## Oryza sativa Isocitrate lyase (ICL) [Q6Z6M4]

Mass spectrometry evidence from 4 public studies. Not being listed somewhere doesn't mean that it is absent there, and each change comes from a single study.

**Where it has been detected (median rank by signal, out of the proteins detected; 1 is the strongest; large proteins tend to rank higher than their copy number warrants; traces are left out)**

- leaf (Oryza sativa with Magnaporthe oryzae)	#1100 of 2300 (1 study)
- seedling	#1700 of 4200 (1 study)
- seed	#3500 of 6000 (1 study)
- leaf	#5200 of 7500 (1 study)

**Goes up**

- leaves of two-week-old hydroponically grown rice plants; 150 mM NaCl (12 h) vs untreated: 2.7-fold (n=3)

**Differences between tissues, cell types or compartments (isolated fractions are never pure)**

- Oryza sativa; seed vs leaf: 6.5-fold higher (n=3)